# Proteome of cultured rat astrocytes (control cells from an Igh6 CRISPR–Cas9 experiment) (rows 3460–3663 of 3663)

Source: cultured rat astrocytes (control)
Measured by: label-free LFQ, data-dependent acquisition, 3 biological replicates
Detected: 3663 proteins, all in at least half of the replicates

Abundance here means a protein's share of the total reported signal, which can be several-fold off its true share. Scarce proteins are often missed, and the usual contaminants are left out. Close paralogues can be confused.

gene_name,description,amount (ppm),found_in
Spin1,Spindlin-1,6,3/3
Dscc1,Sister chromatid cohesion protein DCC1,6,2/3
Irf2bp2,,6,2/3
Igbp1,Immunoglobulin-binding protein 1,6,2/3
Inpp5k,Inositol polyphosphate-5-phosphatase K,6,3/3
Polr1g,DNA-directed RNA polymerase I subunit RPA34,6,2/3
Mmut,"Methylmalonyl-CoA mutase, mitochondrial",5.9,2/3
Smyd2,N-lysine methyltransferase SMYD2,5.9,2/3
Tanc1,Protein TANC1,5.9,3/3
Tead3,Transcriptional enhancer factor TEF-5,5.8,2/3
RT1-Ulv1,"MHC class Ib, RT1-Ulv1",5.8,2/3
Casp9,Caspase,5.8,3/3
Tatdn1,Deoxyribonuclease TATDN1,5.8,3/3
Cnnm3,Metal transporter,5.8,3/3
Nsun5,28S rRNA (cytosine-C(5))-methyltransferase,5.8,3/3
Acsf3,Acyl-CoA synthetase family member 3,5.8,2/3
Utp3,Something about silencing protein 10,5.7,2/3
Dock5,Dedicator of cytokinesis 5,5.7,2/3
Crat,Carnitine O-acetyltransferase,5.7,2/3
Ppp6r1,,5.7,3/3
Dpp9,dipeptidyl-peptidase IV,5.7,3/3
Toe1,Target of EGR1 protein 1,5.7,2/3
Herc1,HECT and RLD domain containing E3 ubiquitin protein ligase family member 1,5.7,3/3
Mrps30,Mitochondrial ribosomal protein S30,5.6,3/3
Orc3,Origin recognition complex subunit 3,5.6,3/3
Rbm28,RNA-binding protein 28,5.6,2/3
Tbl1xr1,F-box-like/WD repeat-containing protein TBL1XR1,5.5,3/3
Pgap1,GPI inositol-deacylase,5.5,2/3
Wdr37,WD repeat-containing protein 37,5.4,3/3
Rbm45,RNA-binding protein 45,5.4,3/3
Palmd,Palmdelphin,5.4,2/3
Gxylt1,Glucoside xylosyltransferase 1,5.4,2/3
Ranbp6,Ran-binding protein 6,5.4,3/3
Stxbp2,Syntaxin-binding protein 2,5.3,3/3
Sh3bp4,SH3 domain-binding protein 4,5.3,3/3
Pik3c3,Phosphatidylinositol 3-kinase catalytic subunit type 3,5.3,3/3
Wdfy3,WD repeat and FYVE domain-containing protein 3,5.3,2/3
Aldh1a2,Retinal dehydrogenase 2,5.3,2/3
B4galt7,"Beta-1,4-galactosyltransferase",5.3,3/3
Polr2j,RNA polymerase II subunit J,5.2,2/3
Tdrd7,Tudor domain-containing protein 7,5.2,3/3
Ric1,Protein RIC1 homolog,5.2,3/3
Ints15,Integrator complex subunit 15,5.2,3/3
Tbc1d10b,"TBC1 domain family, member 10b",5.2,3/3
Rock1,Rho-associated protein kinase 1,5.2,3/3
Rnf25,Ring finger protein 25,5.1,3/3
Sgpp1,Sphingosine-1-phosphate phosphatase 1,5.1,3/3
Baiap2,BAR/IMD domain-containing adapter protein 2,5.1,3/3
Mdn1,,5.1,2/3
Ndufaf5,"Arginine-hydroxylase NDUFAF5, mitochondrial",5.1,2/3
Mgat1,"Alpha-1,3-mannosyl-glycoprotein 2-beta-N-acetylglucosaminyltransferase",5.1,3/3
Stx8,Syntaxin-8,5,2/3
Agpat4,1-acyl-sn-glycerol-3-phosphate acyltransferase delta,5,2/3
Apbb1,Amyloid beta precursor protein binding family B member 1,5,3/3
Slc4a7,Sodium bicarbonate cotransporter 3,5,3/3
Ndufb6,,5,3/3
Urb1,URB1 ribosome biogenesis homolog,5,3/3
Ero1b,Endoplasmic reticulum oxidoreductase 1 beta,4.9,3/3
Parp12,Protein mono-ADP-ribosyltransferase PARP12,4.9,2/3
Plcd3,Phosphoinositide phospholipase C,4.9,3/3
Mbd2,Methyl-CpG binding domain protein 2,4.9,2/3
Setd1a,[histone H3]-lysine(4) N-methyltransferase,4.8,2/3
Sbno1,Protein strawberry notch homolog 1,4.8,2/3
Prkdc,DNA-dependent protein kinase catalytic subunit,4.8,3/3
Rapgef2,Rap guanine nucleotide exchange factor 2,4.8,3/3
Arhgap5,LRRGT00098,4.8,3/3
Fos,Protein c-Fos,4.8,3/3
Ddx55,ATP-dependent RNA helicase,4.7,3/3
Slc1a3/Slc1a6,Excitatory amino acid transporter 1,4.7,3/3
Gtf3c3,General transcription factor IIIC subunit 3,4.7,3/3
Pcnx3,Pecanex-like protein,4.7,3/3
Mrpl40,Large ribosomal subunit protein mL40,4.7,2/3
Phrf1,PHD and RING finger domain-containing protein 1,4.7,2/3
Nacc1,Nucleus accumbens-associated protein 1,4.6,2/3
Ect2,Protein ECT2,4.6,2/3
Mrps26,Small ribosomal subunit protein mS26,4.6,2/3
Wdr48,WD repeat-containing protein 48,4.6,3/3
Mrpl44,,4.6,2/3
Ubxn6,UBX domain protein 6,4.5,3/3
Rgl2,,4.5,3/3
Mycbp2,E3 ubiquitin-protein ligase MYCBP2,4.5,3/3
Zfyve16,Zinc finger FYVE domain-containing protein 16,4.4,2/3
Fkbp7,,4.4,3/3
Nectin2,Nectin cell adhesion molecule 2,4.4,2/3
Gamt,Guanidinoacetate N-methyltransferase,4.4,2/3
Myo10,Unconventional myosin-X,4.4,3/3
Man1b1,"Endoplasmic reticulum mannosyl-oligosaccharide 1,2-alpha-mannosidase",4.4,2/3
Rnaset2,Ribonuclease T2,4.4,2/3
Cnot6,CCR4-NOT transcription complex subunit 6,4.4,3/3
Heatr5b,HEAT repeat-containing protein 5B,4.4,3/3
Plin2,Perilipin,4.3,2/3
Zfp598,RING-type E3 ubiquitin transferase,4.3,2/3
Dgka,Diacylglycerol kinase alpha,4.3,3/3
Impdh1,Inosine-5'-monophosphate dehydrogenase 1,4.3,2/3
Wrn,Bifunctional 3'-5' exonuclease/ATP-dependent helicase WRN,4.3,3/3
Kidins220,Kinase D-interacting substrate of 220 kDa,4.3,2/3
Whsc1l1,Histone-lysine N-methyltransferase,4.3,3/3
Ireb2,Iron-responsive element-binding protein 2,4.3,3/3
Mt-nd5,NADH-ubiquinone oxidoreductase chain 5,4.3,2/3
Trappc8,Trafficking protein particle complex subunit 8,4.3,2/3
Vti1b,Vesicle transport through interaction with t-SNAREs homolog 1B,4.2,2/3
Mcm3ap,Germinal-center associated nuclear protein,4.2,2/3
Aar2,,4.2,2/3
Bud23,18S rRNA (guanine-N(7))-methyltransferase,4.2,2/3
Myo1e,Unconventional myosin-Ie,4.2,2/3
Camk1d,calcium/calmodulin-dependent protein kinase,4.1,3/3
Paxbp1,PAX3 and PAX7 binding protein 1,4.1,2/3
Saal1,Protein SAAL1,4.1,3/3
Cdk16,Cyclin-dependent kinase 16,4,3/3
Rfx1,Regulatory factor X1,4,3/3
Trip10,Cdc42-interacting protein 4,4,2/3
Ptpn21,Tyrosine-protein phosphatase non-receptor type 21,4,2/3
Gsdme,Gasdermin E,4,3/3
Otud4,ubiquitinyl hydrolase 1,4,2/3
Wdr54,WD repeat domain 54,4,2/3
Rxrb/Rxrg,Retinoic acid receptor RXR-beta,4,2/3
Ngly1,Peptide-N(4)-(N-acetyl-beta-glucosaminyl)asparagine amidase,4,2/3
Tbp,TATA box binding protein,3.9,2/3
Hibch,"3-hydroxyisobutyryl-CoA hydrolase, mitochondrial",3.8,2/3
Pigu,GPI-anchor transamidase component PIGU,3.8,3/3
Nat1/Nat2,Arylamine N-acetyltransferase 1,3.8,2/3
Trim59,Tripartite motif-containing protein 59,3.8,2/3
Mllt11,Protein AF1q,3.7,3/3
Eif2d,Eukaryotic translation initiation factor 2D,3.7,2/3
Nop53,Ribosome biogenesis protein NOP53,3.7,2/3
Nt5c3a,5-nucleotidase,3.6,2/3
Commd1,COMM domain-containing protein 1,3.6,2/3
Mettl26,Methyltransferase-like 26,3.6,2/3
Gtf2h4,General transcription factor IIH subunit 4,3.6,2/3
Med19,Mediator of RNA polymerase II transcription subunit 19,3.6,2/3
Stx18,Syntaxin-18,3.6,3/3
Tut1,Speckle targeted PIP5K1A-regulated poly(A) polymerase,3.6,3/3
Nuf2,Kinetochore protein Nuf2,3.6,3/3
Arhgap29,Rho GTPase-activating protein 29,3.5,3/3
Tcf12,Transcription factor 12,3.4,2/3
Polr3a,DNA-directed RNA polymerase,3.4,3/3
Dym,Dymeclin,3.4,3/3
Deptor,DEP domain containing MTOR-interacting protein,3.3,2/3
Gcc1,GRIP and coiled-coil domain-containing protein 1,3.3,3/3
Daglb,Diacylglycerol lipase-beta,3.3,3/3
Slc26a2,Sulfate transporter,3.3,3/3
Terf2ip,Telomeric repeat-binding factor 2-interacting protein 1,3.3,2/3
Smim7,Small integral membrane protein 7,3.2,2/3
Aldoc,Fructose-bisphosphate aldolase C,3.2,2/3
Lama5,Laminin subunit alpha-5,3.1,2/3
Lrba,Lipopolysaccharide-responsive and beige-like anchor protein,3.1,3/3
Mecr,"Enoyl-[acyl-carrier-protein] reductase, mitochondrial",3.1,2/3
Ogn,Mimecan,3,3/3
Sv2a,Synaptic vesicle glycoprotein 2A,3,2/3
Csgalnact2,Hexosyltransferase,3,3/3
Med30,Mediator of RNA polymerase II transcription subunit 30,3,2/3
Dysf,Dysferlin,2.9,2/3
Ttc5,Tetratricopeptide repeat protein 5,2.9,2/3
Eif1b,Eukaryotic translation initiation factor 1B,2.9,2/3
Lrrc8c,Volume-regulated anion channel subunit LRRC8C,2.9,2/3
Rptor,"Regulatory associated protein of MTOR, complex 1",2.9,2/3
Acot2/Acot1,"Acyl-coenzyme A thioesterase 2, mitochondrial",2.8,2/3
Zfp516,Zinc finger protein 516,2.8,2/3
Fhip2b,FHF complex subunit HOOK interacting protein 2B,2.8,3/3
Syde1,Rho GTPase-activating protein SYDE1,2.8,2/3
Fam20b,"FAM20B, glycosaminoglycan xylosylkinase",2.8,2/3
D2hgdh,"D-2-hydroxyglutarate dehydrogenase, mitochondrial",2.8,3/3
Meis1,Meis1 protein,2.8,2/3
Mad2l1bp,,2.8,3/3
Brd1,Bromodomain containing 1,2.7,2/3
Skp2,,2.6,3/3
Mid1,E3 ubiquitin-protein ligase Midline-1,2.5,2/3
Rars2,"Probable arginine--tRNA ligase, mitochondrial",2.5,3/3
Osbpl1a,Oxysterol-binding protein-related protein 1,2.4,2/3
Pus10,tRNA pseudouridine(55) synthase,2.4,2/3
Usp34,ubiquitinyl hydrolase 1,2.4,2/3
Scyl3,SCY1 like pseudokinase 3,2.4,3/3
Pi4ka,Phosphatidylinositol 4-kinase alpha,2.4,3/3
Hdac3,Histone deacetylase 3,2.3,3/3
Cntn1,Contactin-1,2.3,2/3
Clcn6,Chloride channel protein,2.3,2/3
Clec16a,C-type lectin domain containing 16A,2.2,3/3
Dhrsx,Polyprenol dehydrogenase,2.2,3/3
Dtx3l,E3 ubiquitin-protein ligase,2.1,3/3
Tm4sf1,Transmembrane 4 L six family member 1,2.1,2/3
Cdk5rap2,CDK5 regulatory subunit-associated protein 2,2.1,2/3
Slc25a51,Mitochondrial nicotinamide adenine dinucleotide transporter SLC25A51,2,2/3
Sin3b,,2,2/3
Npl,N-acetylneuraminate lyase,1.9,2/3
Lrrc14,Leucine-rich repeat-containing protein 14,1.9,3/3
Pias4,E3 SUMO-protein ligase PIAS4,1.8,2/3
Zer1,Protein zer-1 homolog,1.8,2/3
Ift172,Intraflagellar transport protein 172 homolog,1.7,2/3
Pnpla6,Patatin-like phospholipase domain containing 6,1.7,2/3
Adam17,Disintegrin and metalloproteinase domain-containing protein 17,1.7,2/3
Pald1,Paladin,1.7,3/3
Rmi1,RecQ-mediated genome instability protein 1,1.7,2/3
Wdr47,WD repeat domain 47,1.7,2/3
Stk25,Serine/threonine-protein kinase 25,1.6,2/3
Mipep,Mitochondrial intermediate peptidase,1.5,2/3
Phf3,PHD finger protein 3,1.4,2/3
Tut7,RNA uridylyltransferase,1.2,2/3
Itsn2,Intersectin 2,1.1,3/3
Rpl36a,Large ribosomal subunit protein eL42,1.1,2/3
Tut4,Terminal uridylyl transferase 4,1.1,3/3
Dnmbp,Dynamin-binding protein,0.95,2/3
Mon1b,,0.91,2/3
Avl9,AVL9 cell migration associated,0.75,2/3
Dync2li1,Cytoplasmic dynein 2 light intermediate chain 1,0.49,2/3